## Gyg (Glycogenin) in Mus musculus

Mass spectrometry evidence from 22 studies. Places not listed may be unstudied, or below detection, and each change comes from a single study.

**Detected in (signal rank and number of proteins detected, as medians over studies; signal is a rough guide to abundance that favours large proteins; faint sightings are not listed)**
quadriceps muscle: rank 46 of 3100 (1 study)
left ventricle: rank 510 of 3500 (2 studies, 360 to 660)
left atrium: rank 650 of 5500 (1 study)
muscle: rank 520 of 3500 (1 study)
lens fiber cells: rank 470 of 2300 (1 study)
right atrium: rank 770 of 5500 (1 study)
right ventricle: rank 660 of 3600 (2 studies, 530 to 800)
oocytes: rank 710 of 1800 (4 studies, 36 to 2600)
reticulocytes: rank 740 of 1900 (1 study)
aorta: rank 1100 of 2900 (2 studies, 560 to 1700)
striatum: rank 3400 of 7800 (1 study)
prefrontal cortex: rank 3000 of 6200 (1 study)
ML-1 cells: rank 3300 of 7000 (1 study)
B cells: rank 3500 of 7500 (1 study)
posterior presomitic mesoderm: rank 3500 of 7400 (1 study)
thalamus: rank 4300 of 8800 (1 study)
somites: rank 4000 of 7500 (1 study)
anterior presomitic mesoderm: rank 4100 of 7500 (1 study)
brain: rank 4300 of 7600 (1 study)
pancreatic cancer cells: rank 4700 of 7100 (1 study)

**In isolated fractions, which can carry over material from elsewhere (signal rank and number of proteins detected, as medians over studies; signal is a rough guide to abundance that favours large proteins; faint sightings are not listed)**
MH-S cells, extracellular vesicles: rank 1000 of 4300 (1 study)

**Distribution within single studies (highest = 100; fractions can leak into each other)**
left ventricle 100, right ventricle 58, left atrium 39, right atrium 30

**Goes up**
oocytes isolated from mouse ovaries; postnatal day 5 vs day 2: 15x (n=6)
oocytes isolated from mouse ovaries; postnatal day 10 vs day 5: 1.7x (n=6)
oocytes isolated from mouse ovaries; postnatal day 15 vs day 10: 1.6x (n=6)

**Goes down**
intestinal epithelial cells isolated from the colon of mice; wild-type Citrobacter rodentium infection vs uninfected: 1.5x (n=2)

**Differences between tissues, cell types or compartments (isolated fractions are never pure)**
heart tissue of mice; left atrium vs left ventricle: 2.6x lower (n=3)
heart tissue of mice; right atrium vs right ventricle: 2x lower (n=3)